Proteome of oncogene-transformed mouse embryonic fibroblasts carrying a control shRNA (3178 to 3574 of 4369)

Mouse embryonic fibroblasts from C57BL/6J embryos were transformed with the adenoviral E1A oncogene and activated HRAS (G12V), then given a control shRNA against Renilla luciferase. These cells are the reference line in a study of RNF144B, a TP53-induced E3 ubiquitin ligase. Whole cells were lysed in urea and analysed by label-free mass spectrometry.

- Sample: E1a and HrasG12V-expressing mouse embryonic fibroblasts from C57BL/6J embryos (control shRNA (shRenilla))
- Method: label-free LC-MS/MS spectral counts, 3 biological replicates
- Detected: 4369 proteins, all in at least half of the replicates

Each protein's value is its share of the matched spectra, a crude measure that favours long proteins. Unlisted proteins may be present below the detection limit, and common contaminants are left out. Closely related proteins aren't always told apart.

| gene | protein name | amount (ppm) |
| --- | --- | --- |
| Cpe | Carboxypeptidase E | 63 |
| Ncaph2 | Condensin-2 complex subunit H2 | 63 |
| Rex1bd | Required for excision 1-B domain-containing protein | 63 |
| Phc2 | Polyhomeotic-like protein 2 | 63 |
| Gcsh | Glycine cleavage system H protein, mitochondrial | 63 |
| Map3k7 | Mitogen-activated protein kinase kinase kinase 7 | 63 |
| Klhl42 | Kelch-like protein 42 | 63 |
| Rer1 | Protein RER1 | 63 |
| Nfkbib | NF-kappa-B inhibitor beta | 63 |
| Mlh1 | DNA mismatch repair protein Mlh1 | 63 |
| Ppig | Peptidyl-prolyl cis-trans isomerase G | 63 |
| Smap1 | Stromal membrane-associated protein 1 | 63 |
| Etnk1 | Ethanolamine kinase 1 | 63 |
| Chmp2a | Charged multivesicular body protein 2a | 63 |
| Dda1 | DET1- and DDB1-associated protein 1 | 63 |
| Ufm1 | Ubiquitin-fold modifier 1 | 63 |
| Tle3 | Transducin-like enhancer protein 3 | 63 |
| Srp9 | Signal recognition particle 9 kDa protein | 63 |
| Plod1 | Procollagen-lysine,2-oxoglutarate 5-dioxygenase 1 | 63 |
| Ap2s1 | AP-2 complex subunit sigma | 63 |
| Mocs2 | Molybdopterin synthase sulfur carrier subunit | 63 |
| Ahcyl2 | Putative adenosylhomocysteinase 3 | 63 |
| Ppip5k2 | Inositol hexakisphosphate and diphosphoinositol-pentakisphosphate kinase 2 | 63 |
| Polr2g | DNA-directed RNA polymerase II subunit RPB7 | 63 |
| Akap9 | A-kinase anchor protein 9 | 63 |
| Cenph | Centromere protein H | 63 |
| Ccn2 | CCN family member 2 | 63 |
| Ston1 | Stonin-1 | 63 |
| Tbc1d9b | TBC1 domain family member 9B | 63 |
| Pde6d | Retinal rod rhodopsin-sensitive cGMP 3',5'-cyclic phosphodiesterase subunit delta | 63 |
| Cit | Citron Rho-interacting kinase | 63 |
| Mark3 | MAP/microtubule affinity-regulating kinase 3 | 63 |
| Lrch3 | DISP complex protein LRCH3 | 63 |
| Fkbp11 | Peptidyl-prolyl cis-trans isomerase FKBP11 | 63 |
| Rps19bp1 | Active regulator of SIRT1 | 63 |
| Cdkn2b | Cyclin-dependent kinase 4 inhibitor B | 63 |
| Alkbh5 | RNA demethylase ALKBH5 | 63 |
| Mrpl9 | Large ribosomal subunit protein bL9m | 63 |
| Nfkb1 | Nuclear factor NF-kappa-B p105 subunit | 63 |
| Ccne1 | G1/S-specific cyclin-E1 | 63 |
| Cwc15 | Spliceosome-associated protein CWC15 homolog | 63 |
| Lims1 | LIM and senescent cell antigen-like-containing domain protein 1 | 63 |
| Rrp8 | Ribosomal RNA-processing protein 8 | 63 |
| Sp1 | Transcription factor Sp1 | 63 |
| Mrpl50 | Large ribosomal subunit protein mL50 | 63 |
| Haus4 | HAUS augmin-like complex subunit 4 | 63 |
| Med28 | Mediator of RNA polymerase II transcription subunit 28 | 63 |
| LRWD1 | Leucine-rich repeat and WD repeat-containing protein 1 | 63 |
| Smg1 | Serine/threonine-protein kinase SMG1 | 63 |
| Adam10 | Disintegrin and metalloproteinase domain-containing protein 10 | 63 |
| Spag5 | Sperm-associated antigen 5 | 63 |
| Uprt | Uracil phosphoribosyltransferase homolog | 63 |
| Abhd6 | Monoacylglycerol lipase ABHD6 | 63 |
| Niban1 | Protein Niban 1 | 63 |
| Slc38a2 | Sodium-coupled neutral amino acid symporter 2 | 63 |
| Slc7a6os | Probable RNA polymerase II nuclear localization protein SLC7A6OS | 63 |
| Tor1aip2 | Torsin-1A-interacting protein 2 | 63 |
| Tmem165 | Putative divalent cation/proton antiporter TMEM165 | 63 |
| Cers2 | Ceramide synthase 2 | 63 |
| Gmpr2 | GMP reductase 2 | 63 |
| Ddx55 | ATP-dependent RNA helicase DDX55 | 63 |
| Trappc5 | Trafficking protein particle complex subunit 5 | 63 |
| Gosr1 | Golgi SNAP receptor complex member 1 | 63 |
| Mast4 | Microtubule-associated serine/threonine-protein kinase 4 | 63 |
| Ndufc2 | NADH dehydrogenase [ubiquinone] 1 subunit C2 | 63 |
| Drap1 | Dr1-associated corepressor | 63 |
| Slirp | SRA stem-loop-interacting RNA-binding protein, mitochondrial | 63 |
| Tmsb15b1 | Thymosin beta | 63 |
| Palm | Paralemmin-1 | 63 |
| Rasal2 | RAS protein activator like 2 | 63 |
| Fam114a1 | Protein Noxp20 | 63 |
| Znf330 | Zinc finger protein 330 | 63 |
| Mink1 | Misshapen-like kinase 1 | 63 |
| Tmf1 | TATA element modulatory factor | 63 |
| Gins1 | DNA replication complex GINS protein PSF1 | 63 |
| Pikfyve | 1-phosphatidylinositol 3-phosphate 5-kinase | 63 |
| Lum | Lumican | 63 |
| Snx17 | Sorting nexin-17 | 63 |
| Ube2g1 | Ubiquitin-conjugating enzyme E2 G1 | 63 |
| Stt3b | Dolichyl-diphosphooligosaccharide--protein glycosyltransferase subunit STT3B | 63 |
| Rpl35 | Large ribosomal subunit protein uL29 | 63 |
| Actr1b | Beta-centractin | 63 |
| Man2b1 | Lysosomal alpha-mannosidase | 63 |
| Nhp2 | H/ACA ribonucleoprotein complex subunit 2 | 63 |
| Ccdc9 | Coiled-coil domain-containing protein 9 | 63 |
| Dlgap4 | Disks large-associated protein 4 | 63 |
| Slc25a1 | Tricarboxylate transport protein, mitochondrial | 63 |
| Q91V76 | Ester hydrolase C11orf54 homolog | 63 |
| Cmc1 | COX assembly mitochondrial protein homolog | 63 |
| Haus8 | HAUS augmin-like complex subunit 8 | 63 |
| Morc3 | MORC family CW-type zinc finger protein 3 | 63 |
| Ftsj1 | tRNA (cytidine(32)/guanosine(34)-2'-O)-methyltransferase | 63 |
| Dnajb6 | DnaJ homolog subfamily B member 6 | 63 |
| Rnf7 | RING-box protein 2 | 63 |
| Zfand6 | AN1-type zinc finger protein 6 | 63 |
| Os9 | Protein OS-9 | 63 |
| Znf593 | Zinc finger protein 593 | 63 |
| Preb | Guanine nucleotide-exchange factor SEC12 | 63 |
| Rbfox2 | RNA binding protein fox-1 homolog 2 | 63 |
| Cryab | Alpha-crystallin B chain | 63 |
| Wdr37 | WD repeat-containing protein 37 | 62 |
| Fanci | Fanconi anemia group I protein homolog | 62 |
| Spout1 | 28S rRNA (uridine-N(3))-methyltransferase | 62 |
| Lclat1 | Lysocardiolipin acyltransferase 1 | 62 |
| Mcu | Calcium uniporter protein, mitochondrial | 62 |
| Dpp9 | Dipeptidyl peptidase 9 | 62 |
| Pomp | Proteasome maturation protein | 62 |
| Q9D7E4 | UPF0449 protein C19orf25 homolog | 62 |
| Nt5dc2 | 5'-nucleotidase domain containing 2 | 62 |
| Ubp1 | Upstream-binding protein 1 | 62 |
| Paox | Peroxisomal N(1)-acetyl-spermine/spermidine oxidase | 62 |
| Ankrd54 | Ankyrin repeat domain-containing protein 54 | 62 |
| Stambp | STAM-binding protein | 62 |
| Rb1cc1 | RB1-inducible coiled-coil protein 1 | 62 |
| Znf830 | Zinc finger protein 830 | 62 |
| Eral1 | GTPase Era, mitochondrial | 62 |
| Mrpl38 | Large ribosomal subunit protein mL38 | 62 |
| Yars2 | Tyrosine--tRNA ligase, mitochondrial | 62 |
| Ubac1 | Ubiquitin-associated domain-containing protein 1 | 62 |
| Hus1 | Checkpoint protein HUS1 | 62 |
| Hexa | Beta-hexosaminidase subunit alpha | 62 |
| Polr3f | DNA-directed RNA polymerase III subunit RPC6 | 62 |
| Dcp1a | mRNA-decapping enzyme 1A | 62 |
| Ndufs4 | NADH dehydrogenase [ubiquinone] iron-sulfur protein 4, mitochondrial | 62 |
| Kdm3b | Lysine-specific demethylase 3B | 62 |
| Nubp1 | Cytosolic Fe-S cluster assembly factor NUBP1 | 62 |
| Kif20a | Kinesin-like protein KIF20A | 62 |
| Mrps23 | Small ribosomal subunit protein mS23 | 62 |
| Fbxl20 | F-box/LRR-repeat protein 20 | 62 |
| Cux1 | Protein CASP | 62 |
| Ndufaf7 | Protein arginine methyltransferase NDUFAF7, mitochondrial | 62 |
| Thnsl2 | Threonine synthase-like 2 | 62 |
| Tsc2 | Tuberin | 62 |
| Mrps30 | Large ribosomal subunit protein mL65 | 62 |
| Akap1 | A-kinase anchor protein 1, mitochondrial | 62 |
| Afg3l2 | Mitochondrial inner membrane m-AAA protease component AFG3L2 | 62 |
| Dgcr8 | Microprocessor complex subunit DGCR8 | 55 |
| Tbk1 | Serine/threonine-protein kinase TBK1 | 54 |
| Pclaf | PCNA-associated factor | 54 |
| Ptms | Parathymosin | 54 |
| Nid1 | Nidogen-1 | 54 |
| Tnc | Tenascin | 54 |
| Clp1 | Polyribonucleotide 5'-hydroxyl-kinase Clp1 | 54 |
| Svil | Supervillin | 54 |
| Poglut2 | Protein O-glucosyltransferase 2 | 54 |
| Nup58 | Nucleoporin p58/p45 | 54 |
| Tprkb | EKC/KEOPS complex subunit Tprkb | 54 |
| Bloc1s3 | Biogenesis of lysosome-related organelles complex 1 subunit 3 | 54 |
| Akap17a | A-kinase anchoring protein 17A | 54 |
| Gprasp1 | G-protein coupled receptor-associated sorting protein 1 | 54 |
| Q8BZ07 | Signal recognition particle 19 kDa protein | 54 |
| Peg3 | Paternally-expressed gene 3 protein | 54 |
| Diablo | Diablo IAP-binding mitochondrial protein | 54 |
| Arsb | Arylsulfatase B | 54 |
| Zmat3 | Zinc finger matrin-type protein 3 | 54 |
| Arfgap3 | ADP-ribosylation factor GTPase-activating protein 3 | 54 |
| Gpn3 | GPN-loop GTPase 3 | 54 |
| Polb | DNA polymerase beta | 54 |
| Surf2 | Surfeit locus protein 2 | 54 |
| Nexn | Nexilin | 54 |
| Rad18 | E3 ubiquitin-protein ligase RAD18 | 54 |
| Rpp25l | Ribonuclease P protein subunit p25-like protein | 54 |
| Ankh | Mineralization regulator ANKH | 54 |
| Riox1 | Ribosomal oxygenase 1 | 54 |
| Slc38a1 | Sodium-coupled neutral amino acid symporter 1 | 54 |
| Col4a1 | Collagen alpha-1(IV) chain | 54 |
| Rnaseh2b | Ribonuclease H2 subunit B | 54 |
| Pfn2 | Profilin-2 | 54 |
| Cep131 | Centrosomal protein of 131 kDa | 54 |
| Eif4enif1 | Eukaryotic translation initiation factor 4E transporter | 54 |
| Atr | Serine/threonine-protein kinase ATR | 54 |
| Med4 | Mediator of RNA polymerase II transcription subunit 4 | 54 |
| Npl | N-acetylneuraminate lyase | 54 |
| Cuedc2 | CUE domain-containing protein 2 | 54 |
| Map2k7 | Dual specificity mitogen-activated protein kinase kinase 7 | 54 |
| Psme3ip1 | PSME3-interacting protein | 54 |
| Chmp3 | Charged multivesicular body protein 3 | 54 |
| Lhpp | Phospholysine phosphohistidine inorganic pyrophosphate phosphatase | 54 |
| Stx6 | Syntaxin-6 | 54 |
| Qsox2 | Sulfhydryl oxidase 2 | 54 |
| Nkrf | NF-kappa-B-repressing factor | 54 |
| Stx8 | Syntaxin-8 | 54 |
| Ifi205a | Interferon-activable protein 205-A | 54 |
| Ccdc86 | Coiled-coil domain-containing protein 86 | 54 |
| Upp1 | Uridine phosphorylase 1 | 54 |
| Gnaq | Guanine nucleotide-binding protein G(q) subunit alpha | 54 |
| Cpne2 | Copine-2 | 54 |
| Snx15 | Sorting nexin-15 | 54 |
| Stx17 | Syntaxin-17 | 54 |
| Vps37b | Vacuolar protein sorting-associated protein 37B | 54 |
| Hspb1 | Heat shock protein beta-1 | 54 |
| Smap2 | Stromal membrane-associated protein 2 | 54 |
| Naa12 | N-terminal amino-acid N(alpha)-acetyltransferase NatA | 54 |
| Dph6 | Diphthine--ammonia ligase | 54 |
| Chek1 | Serine/threonine-protein kinase Chk1 | 54 |
| Atg2b | Autophagy-related protein 2 homolog B | 54 |
| Atp6ap2 | Renin receptor | 54 |
| Atp7a | Copper-transporting ATPase 1 | 54 |
| Znf428 | Zinc finger protein 428 | 54 |
| Ak6 | Adenylate kinase isoenzyme 6 | 54 |
| Ascc1 | Activating signal cointegrator 1 complex subunit 1 | 54 |
| Ints12 | Integrator complex subunit 12 | 54 |
| Gcdh | Glutaryl-CoA dehydrogenase, mitochondrial | 54 |
| Rabif | Guanine nucleotide exchange factor MSS4 | 54 |
| Trappc12 | Trafficking protein particle complex subunit 12 | 54 |
| Impa2 | Inositol monophosphatase 2 | 54 |
| Smad5 | Mothers against decapentaplegic homolog 5 | 54 |
| Tssc4 | U5 small nuclear ribonucleoprotein TSSC4 | 54 |
| Cfap20 | Cilia- and flagella-associated protein 20 | 54 |
| Commd7 | COMM domain-containing protein 7 | 54 |
| Txlng | Gamma-taxilin | 54 |
| Nxt2 | NTF2-related export protein 2 | 54 |
| Atp5mk | ATP synthase F(0) complex subunit k, mitochondrial | 54 |
| Ube2s | Ubiquitin-conjugating enzyme E2 S | 54 |
| Rab5b | Ras-related protein Rab-5B | 54 |
| Eif1ax | Eukaryotic translation initiation factor 1A, X-chromosomal | 54 |
| Plscr1 | Phospholipid scramblase 1 | 54 |
| Cadm1 | Cell adhesion molecule 1 | 54 |
| Sdhc | Succinate dehydrogenase cytochrome b560 subunit, mitochondrial | 54 |
| Hspa12b | Heat shock 70 kDa protein 12B | 54 |
| H1f10 | H1.10 linker histone | 54 |
| Q8K039 | Uncharacterized protein KIAA1143 homolog | 54 |
| Ggact | Gamma-glutamylaminecyclotransferase | 54 |
| Lamtor2 | Ragulator complex protein LAMTOR2 | 54 |
| Med11 | Mediator of RNA polymerase II transcription subunit 11 | 54 |
| Sh3bgrl2 | SH3 domain-binding glutamic acid-rich-like protein 2 | 54 |
| Gga2 | ADP-ribosylation factor-binding protein GGA2 | 54 |
| Rtl8b | CAAX box 1 homolog A (Human) | 54 |
| H1-0 | Histone H1.0 | 54 |
| Jagn1 | Protein jagunal homolog 1 | 54 |
| Mydgf | Myeloid-derived growth factor | 54 |
| Pak1 | Serine/threonine-protein kinase PAK 1 | 54 |
| Wdr4 | tRNA (guanine-N(7)-)-methyltransferase non-catalytic subunit WDR4 | 54 |
| Llph | Protein LLP homolog | 54 |
| Yipf4 | Protein YIPF4 | 54 |
| Znf598 | E3 ubiquitin-protein ligase ZNF598 | 54 |
| Bltp3b | Bridge-like lipid transfer protein family member 3B | 54 |
| Crmp1 | Dihydropyrimidinase-related protein 1 | 54 |
| Yipf5 | Protein YIPF5 | 54 |
| Mtnd4 | NADH-ubiquinone oxidoreductase chain 4 | 54 |
| Hdgfl3 | Hepatoma-derived growth factor-related protein 3 | 54 |
| Kctd12 | BTB/POZ domain-containing protein KCTD12 | 54 |
| Banf1 | Barrier-to-autointegration factor | 54 |
| 2200002D01Rik | RIKEN cDNA 2200002D01 gene | 54 |
| Trip6 | Thyroid receptor-interacting protein 6 | 54 |
| Cenpv | Centromere protein V | 54 |
| Dph2 | 2-(3-amino-3-carboxypropyl)histidine synthase subunit 2 | 54 |
| Aven | Cell death regulator Aven | 54 |
| Tns3 | Tensin-3 | 54 |
| Gprc5a | Retinoic acid-induced protein 3 | 54 |
| Ccdc25 | Coiled-coil domain-containing protein 25 | 54 |
| Dck | Deoxycytidine kinase | 54 |
| Naf1 | H/ACA ribonucleoprotein complex non-core subunit NAF1 | 54 |
| Stk10 | Serine/threonine-protein kinase 10 | 54 |
| Pms1 | PMS1 homolog 1, mismatch repair system component | 54 |
| Pls1 | Plastin-1 | 54 |
| Mepce | 7SK snRNA methylphosphate capping enzyme | 54 |
| Rbpms2 | RNA-binding protein with multiple splicing 2 | 54 |
| Trappc9 | Trafficking protein particle complex subunit 9 | 54 |
| Rsrc2 | Arginine/serine-rich coiled-coil protein 2 | 54 |
| Spdl1 | Protein Spindly | 54 |
| Sppl2a | Signal peptide peptidase-like 2A | 54 |
| Ralb | Ras-related protein Ral-B | 54 |
| Odr4 | Protein odr-4 homolog | 54 |
| Naa16 | N-alpha-acetyltransferase 16, NatA auxiliary subunit | 54 |
| Trmt10a | tRNA methyltransferase 10 homolog A | 54 |
| Tsen34 | tRNA-splicing endonuclease subunit Sen34 | 54 |
| Tom1l1 | TOM1-like protein 1 | 54 |
| Sat2 | Thialysine N-epsilon-acetyltransferase | 54 |
| Ofd1 | Centriole and centriolar satellite protein OFD1 | 54 |
| Elp5 | Elongator complex protein 5 | 54 |
| Natd1 | Protein NATD1 | 54 |
| Armc8 | Armadillo repeat-containing protein 8 | 54 |
| Hsd17b11 | Estradiol 17-beta-dehydrogenase 11 | 54 |
| Ebp | 3-beta-hydroxysteroid-Delta(8),Delta(7)-isomerase | 54 |
| Lyplal1 | Lysophospholipase-like protein 1 | 54 |
| Uevld | Ubiquitin-conjugating enzyme E2 variant 3 | 54 |
| Pkn1 | Serine/threonine-protein kinase N1 | 54 |
| Tradd | Tumor necrosis factor receptor type 1-associated DEATH domain protein | 54 |
| Cirbp | Cold-inducible RNA-binding protein | 54 |
| Ift25 | Intraflagellar transport protein 25 homolog | 54 |
| Pcbp3 | Poly(rC)-binding protein 3 | 54 |
| Tmlhe | Trimethyllysine dioxygenase, mitochondrial | 54 |
| Hirip3 | HIRA-interacting protein 3 | 54 |
| Trmt10c | tRNA methyltransferase 10 homolog C | 54 |
| Gemin2 | Gem-associated protein 2 | 54 |
| Atxn3 | Ataxin-3 | 54 |
| Smpdl3b | Acid sphingomyelinase-like phosphodiesterase 3b | 54 |
| H2-K1 | H-2 class I histocompatibility antigen, K-B alpha chain | 54 |
| Chkb | Choline/ethanolamine kinase | 54 |
| Rbm38 | RNA-binding protein 38 | 54 |
| Dpcd | Protein DPCD | 54 |
| Bak1 | Bcl-2 homologous antagonist/killer | 54 |
| Ttc9c | Tetratricopeptide repeat protein 9C | 54 |
| Exoc5 | Exocyst complex component 5 | 54 |
| Bloc1s4 | Biogenesis of lysosome-related organelles complex 1 subunit 4 | 54 |
| Tnrc6a | Trinucleotide repeat-containing gene 6A protein | 54 |
| Bnip2 | BCL2/adenovirus E1B 19 kDa protein-interacting protein 2 | 54 |
| Cd63 | CD63 antigen | 54 |
| Rdh13 | Retinol dehydrogenase 13 | 54 |
| Med29 | Mediator of RNA polymerase II transcription subunit 29 | 54 |
| Mpdz | Multiple PDZ domain protein | 54 |
| Tsr2 | Pre-rRNA-processing protein TSR2 homolog | 54 |
| Cox5b | Cytochrome c oxidase subunit 5B, mitochondrial | 54 |
| Fnbp1 | Formin-binding protein 1 | 54 |
| Knstrn | Small kinetochore-associated protein | 54 |
| Smyd3 | Histone-lysine N-methyltransferase SMYD3 | 54 |
| Rsrc1 | Serine/Arginine-related protein 53 | 54 |
| Coa5 | Cytochrome c oxidase assembly factor 5 | 54 |
| Ccdc12 | Coiled-coil domain-containing protein 12 | 54 |
| Bcat2 | Branched-chain-amino-acid aminotransferase, mitochondrial | 54 |
| Bcl2l13 | Bcl-2-like protein 13 | 54 |
| Sdf2 | Stromal cell-derived factor 2 | 54 |
| Pip5k1a | Phosphatidylinositol 4-phosphate 5-kinase type-1 alpha | 54 |
| Nucks1 | Nuclear ubiquitous casein and cyclin-dependent kinase substrate 1 | 54 |
| Npc1 | NPC intracellular cholesterol transporter 1 | 54 |
| Cdipt | CDP-diacylglycerol--inositol 3-phosphatidyltransferase | 54 |
| Pdhx | Pyruvate dehydrogenase protein X component, mitochondrial | 54 |
| Acot13 | Acyl-coenzyme A thioesterase 13 | 54 |
| Pabir1 | P2R1A-PPP2R2A-interacting phosphatase regulator 1 | 54 |
| Mcat | Malonyl-CoA-acyl carrier protein transacylase, mitochondrial | 54 |
| Nat2 | Arylamine N-acetyltransferase 2 | 54 |
| Mrpl44 | Large ribosomal subunit protein mL44 | 54 |
| Chchd6 | MICOS complex subunit Mic25 | 54 |
| Abcg2 | Broad substrate specificity ATP-binding cassette transporter ABCG2 | 54 |
| Vma22 | Vacuolar ATPase assembly protein VMA22 | 54 |
| Trim16 | Tripartite motif-containing protein 16 | 54 |
| Akt1s1 | Proline-rich AKT1 substrate 1 | 54 |
| Sod2 | Superoxide dismutase [Mn], mitochondrial | 54 |
| Ppox | Protoporphyrinogen oxidase | 54 |
| Slc38a10 | Solute carrier family 38 member 10 | 54 |
| Alkbh3 | Alpha-ketoglutarate-dependent dioxygenase alkB homolog 3 | 54 |
| Eif4ebp1 | Eukaryotic translation initiation factor 4E-binding protein 1 | 54 |
| Nsmce2 | E3 SUMO-protein ligase NSE2 | 54 |
| Bloc1s5 | Biogenesis of lysosome-related organelles complex 1 subunit 5 | 54 |
| Ndufb9 | NADH dehydrogenase [ubiquinone] 1 beta subcomplex subunit 9 | 54 |
| Raet1d | Retinoic acid early-inducible protein 1-delta | 54 |
| Vill | Villin-like protein | 54 |
| Lss | Lanosterol synthase | 53 |
| Rprd1a | Regulation of nuclear pre-mRNA domain-containing protein 1A | 53 |
| Zmynd8 | Protein kinase C binding protein 1 | 53 |
| Sugp1 | SURP and G-patch domain-containing protein 1 | 53 |
| Stambpl1 | AMSH-like protease | 53 |
| Galnt1 | Polypeptide N-acetylgalactosaminyltransferase 1 | 53 |
| Mvd | Diphosphomevalonate decarboxylase | 53 |
| Ttc38 | Tetratricopeptide repeat protein 38 | 53 |
| Gpatch11 | G patch domain-containing protein 11 | 53 |
| Anpep | Aminopeptidase N | 53 |
| Uri1 | Unconventional prefoldin RPB5 interactor | 53 |
| Emc4 | ER membrane protein complex subunit 4 | 53 |
| Acot2 | Acyl-coenzyme A thioesterase 2, mitochondrial | 53 |
| Mios | GATOR2 complex protein MIOS | 53 |
| Ireb2 | Iron-responsive element-binding protein 2 | 53 |
| Crbn | Protein cereblon | 53 |
| Zmym4 | Zinc finger MYM-type protein 4 | 53 |
| Cog4 | Conserved oligomeric Golgi complex subunit 4 | 53 |
| Ube2j1 | Ubiquitin-conjugating enzyme E2 J1 | 53 |
| Dnaja3 | DnaJ homolog subfamily A member 3, mitochondrial | 53 |
| Acox1 | Peroxisomal acyl-coenzyme A oxidase 1 | 53 |
| Ppp1r12c | Protein phosphatase 1 regulatory subunit 12C | 53 |
| Acbd5 | Acyl-CoA-binding domain-containing protein 5 | 53 |
| Nceh1 | Neutral cholesterol ester hydrolase 1 | 53 |
| Trip4 | Activating signal cointegrator 1 | 53 |
| Gga1 | ADP-ribosylation factor-binding protein GGA1 | 53 |
| Acp6 | Lysophosphatidic acid phosphatase type 6 | 53 |
| Chd1l | Chromodomain-helicase-DNA-binding protein 1-like | 53 |
| Tmx2 | Thioredoxin-related transmembrane protein 2 | 53 |
| Vrk2 | Serine/threonine-protein kinase VRK2 | 53 |
| Mrpl11 | Large ribosomal subunit protein uL11m | 53 |
| Ifi35 | Interferon-induced 35 kDa protein homolog | 53 |
| Ift74 | Intraflagellar transport protein 74 homolog | 53 |
| Tbrg4 | FAST kinase domain-containing protein 4 | 53 |
| Ndufb4 | NADH dehydrogenase [ubiquinone] 1 beta subcomplex subunit 4 | 53 |
| Mrpl40 | Large ribosomal subunit protein mL40 | 53 |
| Mpst | 3-mercaptopyruvate sulfurtransferase | 53 |
| Git2 | ARF GTPase-activating protein GIT2 | 46 |
| Mical1 | [F-actin]-monooxygenase MICAL1 | 46 |
| Tatdn1 | Deoxyribonuclease TATDN1 | 46 |
| Samd4a | Protein Smaug homolog 1 | 46 |
| Fabp3 | Fatty acid-binding protein, heart | 46 |
| Atf7ip | Activating transcription factor 7-interacting protein 1 | 45 |
| Otud7b | OTU domain-containing protein 7B | 45 |
| Apobec3 | DNA dC->dU-editing enzyme APOBEC-3 | 45 |
| Dnm1 | Dynamin-1 | 45 |
| Prmt6 | Protein arginine N-methyltransferase 6 | 45 |
| Col3a1 | Collagen alpha-1(III) chain | 45 |
| Amacr | Alpha-methylacyl-CoA racemase | 45 |
| Gstz1 | Maleylacetoacetate isomerase | 45 |
| Mix23 | Protein MIX23 | 45 |
| Tmed3 | Transmembrane emp24 domain-containing protein 3 | 45 |
| Rfk | Riboflavin kinase | 45 |
| Hddc2 | 5'-deoxynucleotidase HDDC2 | 45 |
| Arhgap31 | Rho GTPase-activating protein 31 | 45 |
| Pi4k2b | Phosphatidylinositol 4-kinase type 2-beta | 45 |
| Gstk1 | Glutathione S-transferase kappa 1 | 45 |
| Hint2 | Adenosine 5'-monophosphoramidase HINT2 | 45 |
| Asf1b | Histone chaperone ASF1B | 45 |